## GCN1 general control of amino-acid synthesis 1-like 1 (yeast) (GCN1), Equus caballus

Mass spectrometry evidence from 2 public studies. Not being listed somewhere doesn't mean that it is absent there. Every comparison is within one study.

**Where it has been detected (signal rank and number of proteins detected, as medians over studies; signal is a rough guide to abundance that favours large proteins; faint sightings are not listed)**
* myofibroblasts; #700 of 3200 (1 study)
* right atrium; #2100 of 4800 (1 study)
* left ventricle; #2100 of 4500 (1 study)
* right ventricle; #2200 of 4600 (1 study)
* left atrium; #2400 of 4500 (1 study)